== FBN2 (Uncharacterized protein) in Sus scrofa ==

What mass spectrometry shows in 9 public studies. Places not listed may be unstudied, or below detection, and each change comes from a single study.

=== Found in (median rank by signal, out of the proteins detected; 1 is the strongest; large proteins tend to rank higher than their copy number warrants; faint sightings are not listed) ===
- longissimus dorsi muscle — #340 of 5100 (1 study)
- liver — #1600 of 5600 (1 study)
- endometrium — #2300 of 5100 (1 study)
- right atrium — #2400 of 5200 (1 study)
- granulosa cells — #2100 of 3100 (1 study)
- anterior pituitary cells — #3100 of 6400 (1 study)
- pancreas — #3200 of 6000 (1 study)
- left atrium — #3200 of 5200 (1 study)
- right ventricle — #3100 of 5000 (1 study)
- left ventricle — #3200 of 5000 (1 study)

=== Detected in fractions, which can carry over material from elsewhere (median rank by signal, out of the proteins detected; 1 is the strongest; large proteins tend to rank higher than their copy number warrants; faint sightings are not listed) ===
- heart, extracellular matrix — #79 of 530 (1 study)
- stomach, decellularized extracellular matrix — #55 of 190 (1 study)

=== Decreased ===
- 6 months vs 0 months old, small-body Lijiang pigs [longissimus dorsi muscle of small-body Lijiang pigs]: 1.7× (n=3)
- adult pig vs piglet source tissue [decellularized stomach extracellular matrix from pigs]: 9.1× (n=3)